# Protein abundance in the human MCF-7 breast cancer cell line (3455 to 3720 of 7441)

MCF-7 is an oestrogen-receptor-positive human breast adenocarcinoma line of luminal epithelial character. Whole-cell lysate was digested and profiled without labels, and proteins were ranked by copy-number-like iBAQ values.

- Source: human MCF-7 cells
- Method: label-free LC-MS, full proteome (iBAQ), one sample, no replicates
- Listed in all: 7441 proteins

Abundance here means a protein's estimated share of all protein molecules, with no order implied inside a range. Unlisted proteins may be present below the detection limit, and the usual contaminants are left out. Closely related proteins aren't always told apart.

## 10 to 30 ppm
gene,protein id,protein
ACOX1,Q15067,Peroxisomal acyl-coenzyme A oxidase 1
AIDA,Q96BJ3,"Axin interactor, dorsalization-associated protein"
AKAP8,O43823,A-kinase anchor protein 8
ALKBH2,Q6NS38,DNA oxidative demethylase ALKBH2
ANAPC1,Q9H1A4,Anaphase-promoting complex subunit 1
ANAPC5,Q9UJX4,Anaphase-promoting complex subunit 5
ANKRD28,O15084,Serine/threonine-protein phosphatase 6 regulatory ankyrin repeat subunit A
ANKS1A,Q92625,Ankyrin repeat and SAM domain-containing protein 1A
AQR,O60306,RNA helicase aquarius
ARFGAP3,Q9NP61,ADP-ribosylation factor GTPase-activating protein 3
ARHGAP17,Q68EM7,Rho GTPase-activating protein 17
ARHGEF7,Q14155,Rho guanine nucleotide exchange factor 7
ARPIN,Q7Z6K5,Arpin
ATP6V0A1,Q93050,V-type proton ATPase 116 kDa subunit a 1
BOP1,Q14137,Ribosome biogenesis protein BOP1
BORCS7,Q96B45,BLOC-1-related complex subunit 7
BPGM,P07738,Bisphosphoglycerate mutase
CALB2,P22676,Calretinin
CAMK1D,Q8IU85,Calcium/calmodulin-dependent protein kinase type 1D
CBX4,O00257,E3 SUMO-protein ligase CBX4
CCDC50,Q8IVM0,Coiled-coil domain-containing protein 50
CCNB2,O95067,G2/mitotic-specific cyclin-B2
CD55,P08174,Complement decay-accelerating factor
CDC27,P30260,Cell division cycle protein 27 homolog
CDKAL1,Q5VV42,Threonylcarbamoyladenosine tRNA methylthiotransferase
CHD8,Q9HCK8,Chromodomain-helicase-DNA-binding protein 8
CHTF18,Q8WVB6,Chromosome transmission fidelity protein 18 homolog
CHUK,O15111,Inhibitor of nuclear factor kappa-B kinase subunit alpha
CLCC1,Q96S66,Chloride channel CLIC-like protein 1
CLIP1,P30622,CAP-Gly domain-containing linker protein 1
CMTM4,Q8IZR5,CKLF-like MARVEL transmembrane domain-containing protein 4
COG3,Q96JB2,Conserved oligomeric Golgi complex subunit 3
COIL,P38432,Coilin
COMMD7,Q86VX2,COMM domain-containing protein 7
COQ8A,Q8NI60,"Atypical kinase COQ8A, mitochondrial"
COX19,Q49B96,Cytochrome c oxidase assembly protein COX19
CRIPT,Q9P021,Cysteine-rich PDZ-binding protein
CWC22,Q9HCG8,Pre-mRNA-splicing factor CWC22 homolog
CYB561,P49447,Transmembrane ascorbate-dependent reductase CYB561
DAXX,Q9UER7,Death domain-associated protein 6
DCP1B,Q8IZD4,mRNA-decapping enzyme 1B
DCTD,P32321,Deoxycytidylate deaminase
DHCR24,Q15392,Delta(24)-sterol reductase
DNAJB12,Q9NXW2,DnaJ homolog subfamily B member 12
DPCD,Q9BVM2,Protein DPCD
DPH1,Q9BZG8,2-(3-amino-3-carboxypropyl)histidine synthase subunit 1
DUS2,Q9NX74,tRNA-dihydrouridine(20) synthase [NAD(P)+]-like
ECE1,P42892,Endothelin-converting enzyme 1
EEF2K,O00418,Eukaryotic elongation factor 2 kinase
EHMT1,Q9H9B1,Histone-lysine N-methyltransferase EHMT1
EIF4A2,Q14240,Eukaryotic initiation factor 4A-II
EMSY,Q7Z589,BRCA2-interacting transcriptional repressor EMSY
EPS8L1,Q8TE68,Epidermal growth factor receptor kinase substrate 8-like protein 1
ERAL1,O75616,"GTPase Era, mitochondrial"
ERAP1,Q9NZ08,Endoplasmic reticulum aminopeptidase 1
ETHE1,O95571,"Persulfide dioxygenase ETHE1, mitochondrial"
F5H1R7,F5H1R7,
FAM120C,Q9NX05,Constitutive coactivator of PPAR-gamma-like protein 2
FAM76B,Q5HYJ3,Protein FAM76B
FANCD2,Q9BXW9,Fanconi anemia group D2 protein
FBXL18,Q96ME1,F-box/LRR-repeat protein 18
FBXO21,O94952,F-box only protein 21
FDFT1,P37268,Squalene synthase
FNBP4,Q8N3X1,Formin-binding protein 4
FYTTD1,Q96QD9,UAP56-interacting factor
GALE,Q14376,UDP-glucose 4-epimerase
GALK2,Q01415,N-acetylgalactosamine kinase
GAR1,Q9NY12,H/ACA ribonucleoprotein complex subunit 1
GMEB1,Q9Y692,Glucocorticoid modulatory element-binding protein 1
GMEB2,Q9UKD1,Glucocorticoid modulatory element-binding protein 2
GOLGA7,Q7Z5G4,Golgin subfamily A member 7
GOLPH3L,Q9H4A5,Golgi phosphoprotein 3-like
GPKOW,Q92917,G-patch domain and KOW motifs-containing protein
GREB1,Q4ZG55,Protein GREB1
GRIPAP1,Q4V328,GRIP1-associated protein 1
GTF2H4,Q92759,General transcription factor IIH subunit 4
GTPBP10,A4D1E9,GTP-binding protein 10
HAX1,O00165,HCLS1-associated protein X-1
HELLS,Q9NRZ9,Lymphoid-specific helicase
HOOK1,Q9UJC3,Protein Hook homolog 1
HTT,P42858,Huntingtin
INTS1,Q8N201,Integrator complex subunit 1
INTS11,Q5TA45,Integrator complex subunit 11
INTS14,Q96SY0,Integrator complex subunit 14
INTS4,Q96HW7,Integrator complex subunit 4
INTS5,Q6P9B9,Integrator complex subunit 5
INTS7,Q9NVH2,Integrator complex subunit 7
ISCA1,Q9BUE6,"Iron-sulfur cluster assembly 1 homolog, mitochondrial"
ITGB5,P18084,Integrin beta-5
ITM2B,Q9Y287,Integral membrane protein 2B
KCT2,Q8NC54,Keratinocyte-associated transmembrane protein 2
KCTD15,Q96SI1,BTB/POZ domain-containing protein KCTD15
KDM3A,Q9Y4C1,Lysine-specific demethylase 3A
KIF21A,Q7Z4S6,Kinesin-like protein KIF21A
KIF22,Q14807,Kinesin-like protein KIF22
KIN,O60870,DNA/RNA-binding protein KIN17
KLHL11,Q9NVR0,Kelch-like protein 11
KNTC1,P50748,Kinetochore-associated protein 1
LARS2,Q15031,"Leucine--tRNA ligase, mitochondrial"
LCK,P06239,Tyrosine-protein kinase Lck
LCLAT1,Q6UWP7,Lysocardiolipin acyltransferase 1
LEMD2,Q8NC56,LEM domain-containing protein 2
LENG1,Q96BZ8,Leukocyte receptor cluster member 1
LIMS1,P48059,LIM and senescent cell antigen-like-containing domain protein 1
LPCAT3,Q6P1A2,Lysophospholipid acyltransferase 5
LRRC57,Q8N9N7,Leucine-rich repeat-containing protein 57
LSG1,Q9H089,Large subunit GTPase 1 homolog
LSM14B,Q9BX40,Protein LSM14 homolog B
MAN1B1,Q9UKM7,"Endoplasmic reticulum mannosyl-oligosaccharide 1,2-alpha-mannosidase"
MAP2K4,P45985,Dual specificity mitogen-activated protein kinase kinase 4
MBD2,Q9UBB5,Methyl-CpG-binding domain protein 2
MBD3,O95983,Methyl-CpG-binding domain protein 3
MCAT,Q8IVS2,"Malonyl-CoA-acyl carrier protein transacylase, mitochondrial"
MED22,Q15528,Mediator of RNA polymerase II transcription subunit 22
MED24,O75448,Mediator of RNA polymerase II transcription subunit 24
MED27,Q6P2C8,Mediator of RNA polymerase II transcription subunit 27
MEF2D,Q14814,Myocyte-specific enhancer factor 2D
METTL14,Q9HCE5,N(6)-adenosine-methyltransferase non-catalytic subunit METTL14
MLLT1,Q03111,Protein ENL
MT-ND4,P03905,NADH-ubiquinone oxidoreductase chain 4
MTCL2,O94964,Microtubule cross-linking factor 2
MTIF2,P46199,"Translation initiation factor IF-2, mitochondrial"
MTMR1,Q13613,Phosphatidylinositol-3-phosphate phosphatase MTMR1
MTMR14,Q8NCE2,"Phosphatidylinositol-3,5-bisphosphate 3-phosphatase MTMR14"
MTOR,P42345,Serine/threonine-protein kinase mTOR
MYD88,Q99836,Myeloid differentiation primary response protein MyD88
NAA35,Q5VZE5,"N-alpha-acetyltransferase 35, NatC auxiliary subunit"
NAF1,Q96HR8,H/ACA ribonucleoprotein complex non-core subunit NAF1
NAGA,P17050,Alpha-N-acetylgalactosaminidase
NAT1,P18440,Arylamine N-acetyltransferase 1
NCOR2,Q9Y618,Nuclear receptor corepressor 2
NDC80,O14777,Kinetochore protein NDC80 homolog
NDUFB3,O43676,NADH dehydrogenase [ubiquinone] 1 beta subcomplex subunit 3
NECTIN1,Q15223,Nectin-1
NEPRO,Q6NW34,Nucleolus and neural progenitor protein
NFATC2IP,Q8NCF5,NFATC2-interacting protein
NHSL3,Q9P206,NHS-like protein 3
NKIRAS2,Q9NYR9,NF-kappa-B inhibitor-interacting Ras-like protein 2
NOP53,Q9NZM5,Ribosome biogenesis protein NOP53
NR2F6,P10588,Nuclear receptor subfamily 2 group F member 6
NSMCE3,Q96MG7,Non-structural maintenance of chromosomes element 3 homolog
NUDT11/NUDT10,Q96G61,Diphosphoinositol polyphosphate phosphohydrolase 3-beta
NUDT14,O95848,Uridine diphosphate glucose pyrophosphatase NUDT14
NUSAP1,Q9BXS6,Nucleolar and spindle-associated protein 1
OCLN,Q16625,Occludin
OGFOD1,Q8N543,Prolyl 3-hydroxylase OGFOD1
OTUD5,Q96G74,OTU domain-containing protein 5
PAPSS2,O95340,Bifunctional 3'-phosphoadenosine 5'-phosphosulfate synthase 2
PARVA,Q9NVD7,Alpha-parvin
PAXIP1,Q6ZW49,PAX-interacting protein 1
PBXIP1,Q96AQ6,Pre-B-cell leukemia transcription factor-interacting protein 1
PDCD11,Q14690,Protein RRP5 homolog
PECR,Q9BY49,Peroxisomal trans-2-enoyl-CoA reductase
PELO,Q9BRX2,Protein pelota homolog
PEX14,O75381,Peroxisomal membrane protein PEX14
PGR,P06401,Progesterone receptor
PIGS,Q96S52,GPI-anchor transamidase component PIGS
PLOD2,O00469,"Procollagen-lysine,2-oxoglutarate 5-dioxygenase 2"
PMF1,Q6P1K2,Polyamine-modulated factor 1
PMS2,P54278,Mismatch repair endonuclease PMS2
POFUT1,Q9H488,GDP-fucose protein O-fucosyltransferase 1
POGLUT3,Q7Z4H8,Protein O-glucosyltransferase 3
POLR2I,P36954,DNA-directed RNA polymerase II subunit RPB9
POLR3B,Q9NW08,DNA-directed RNA polymerase III subunit RPC2
POLR3K,Q9Y2Y1,DNA-directed RNA polymerase III subunit RPC10
PPFIA1,Q13136,Liprin-alpha-1
PPHLN1,Q8NEY8,Periphilin-1
PPIG,Q13427,Peptidyl-prolyl cis-trans isomerase G
PPL,O60437,Periplakin
PPOX,P50336,Protoporphyrinogen oxidase
PPP1R3D,O95685,Protein phosphatase 1 regulatory subunit 3D
PPP2R5C,Q13362,Serine/threonine-protein phosphatase 2A 56 kDa regulatory subunit gamma isoform
PPP4R1,Q8TF05,Serine/threonine-protein phosphatase 4 regulatory subunit 1
PREB,Q9HCU5,Guanine nucleotide-exchange factor SEC12
PRKD2,Q9BZL6,Serine/threonine-protein kinase D2
PRSS8,Q16651,Prostasin
PUDP,Q08623,Pseudouridine-5'-phosphatase
PYGO2,Q9BRQ0,Pygopus homolog 2
RAB2B,Q8WUD1,Ras-related protein Rab-2B
RAD51C,O43502,DNA repair protein RAD51 homolog 3
RANBP2,P49792,E3 SUMO-protein ligase RanBP2
RBM7,Q9Y580,RNA-binding protein 7
RBMS1,P29558,"RNA-binding motif, single-stranded-interacting protein 1"
REXO2,Q9Y3B8,"Oligoribonuclease, mitochondrial"
RFX1,P22670,MHC class II regulatory factor RFX1
RIOX2,Q8IUF8,Ribosomal oxygenase 2
RNF115,Q9Y4L5,E3 ubiquitin-protein ligase RNF115
RNF14,Q9UBS8,E3 ubiquitin-protein ligase RNF14
RNF213,Q63HN8,E3 ubiquitin-protein ligase RNF213
RRM2B,Q7LG56,Ribonucleoside-diphosphate reductase subunit M2 B
RRP9,O43818,U3 small nucleolar RNA-interacting protein 2
RTKN,Q9BST9,Rhotekin
RYBP,Q8N488,RING1 and YY1-binding protein
SAC3D1,A6NKF1,SAC3 domain-containing protein 1
SAMD1,Q6SPF0,Sterile alpha motif domain-containing protein 1
SAP130,Q9H0E3,Histone deacetylase complex subunit SAP130
SDCBP,O00560,Syntenin-1
SDF4,Q9BRK5,45 kDa calcium-binding protein
SELENOO,Q9BVL4,"Protein adenylyltransferase SelO, mitochondrial"
SGSH,P51688,N-sulphoglucosamine sulphohydrolase
SLC12A7,Q9Y666,Solute carrier family 12 member 7
SLC25A40,Q8TBP6,Mitochondrial glutathione transporter SLC25A40
SLC30A6,Q6NXT4,Zinc transporter 6
SLC30A9,Q6PML9,"Proton-coupled zinc antiporter SLC30A9, mitochondrial"
SLC39A11,Q8N1S5,Zinc transporter ZIP11
SLMAP,Q14BN4,Sarcolemmal membrane-associated protein
SMG8,Q8ND04,Nonsense-mediated mRNA decay factor SMG8
SMYD3,Q9H7B4,Histone-lysine N-methyltransferase SMYD3
SNUPN,O95149,Snurportin-1
SPRY4,Q9C004,Protein sprouty homolog 4
SRXN1,Q9BYN0,Sulfiredoxin-1
SS18,Q15532,Protein SSXT
STAM2,O75886,Signal transducing adapter molecule 2
STAP2,Q9UGK3,Signal-transducing adaptor protein 2
STAT5B,P51692,Signal transducer and activator of transcription 5B
STXBP1,P61764,Syntaxin-binding protein 1
SULT1A1,P50225,Sulfotransferase 1A1
TAF4,O00268,Transcription initiation factor TFIID subunit 4
TAF7,Q15545,Transcription initiation factor TFIID subunit 7
TAF9,Q16594,Transcription initiation factor TFIID subunit 9
TANC2,Q9HCD6,Protein TANC2
TAOK2,Q9UL54,Serine/threonine-protein kinase TAO2
TBX2,Q13207,T-box transcription factor TBX2
THAP11,Q96EK4,THAP domain-containing protein 11
TIMM10,P62072,Mitochondrial import inner membrane translocase subunit Tim10
TIMM8B,Q9Y5J9,Mitochondrial import inner membrane translocase subunit Tim8 B
TJP2,Q9UDY2,Tight junction protein 2
TMEM192,Q8IY95,Transmembrane protein 192
TMEM256,Q8N2U0,Transmembrane protein 256
TMEM30A,Q9NV96,Cell cycle control protein 50A
TMUB1,Q9BVT8,Transmembrane and ubiquitin-like domain-containing protein 1
TOLLIP,Q9H0E2,Toll-interacting protein
TPMT,P51580,Thiopurine S-methyltransferase
TRAPPC11,Q7Z392,Trafficking protein particle complex subunit 11
TRAPPC13,A5PLN9,Trafficking protein particle complex subunit 13
TRIM24,O15164,Transcription intermediary factor 1-alpha
TRIM56,Q9BRZ2,E3 ubiquitin-protein ligase TRIM56
TRMT10A,Q8TBZ6,tRNA methyltransferase 10 homolog A
TSEN54,Q7Z6J9,tRNA-splicing endonuclease subunit Sen54
TTC19,Q6DKK2,"Tetratricopeptide repeat protein 19, mitochondrial"
TTC5,Q8N0Z6,Tetratricopeptide repeat protein 5
TTF2,Q9UNY4,Transcription termination factor 2
TUBG1/TUBG2,P23258,Tubulin gamma-1 chain
UBE2C,O00762,Ubiquitin-conjugating enzyme E2 C
UPF2,Q9HAU5,Regulator of nonsense transcripts 2
UQCC2,Q9BRT2,Ubiquinol-cytochrome c reductase complex assembly factor 2
USP47,Q96K76,Ubiquitin carboxyl-terminal hydrolase 47
UTP25,Q68CQ4,U3 small nucleolar RNA-associated protein 25 homolog
VARS2,Q5ST30,"Valine--tRNA ligase, mitochondrial"
VPS25,Q9BRG1,Vacuolar protein-sorting-associated protein 25
VPS37A,Q8NEZ2,Vacuolar protein sorting-associated protein 37A
VPS37C,A5D8V6,Vacuolar protein sorting-associated protein 37C
VPS50,Q96JG6,Syndetin
VPS51,Q9UID3,Vacuolar protein sorting-associated protein 51 homolog
WASHC3,Q9Y3C0,WASH complex subunit 3
WASHC4,Q2M389,WASH complex subunit 4
WDR45B,Q5MNZ6,WD repeat domain phosphoinositide-interacting protein 3
WDR55,Q9H6Y2,WD repeat-containing protein 55
YEATS4,O95619,YEATS domain-containing protein 4
YTHDC1,Q96MU7,YTH domain-containing protein 1
ZC3H8,Q8N5P1,Zinc finger CCCH domain-containing protein 8
ZNF148,Q9UQR1,Zinc finger protein 148
ZNF346,Q9UL40,Zinc finger protein 346
ZNF598,Q86UK7,E3 ubiquitin-protein ligase ZNF598
ZNF622,Q969S3,Cytoplasmic 60S subunit biogenesis factor ZNF622
ZNF639,Q9UID6,Zinc finger protein 639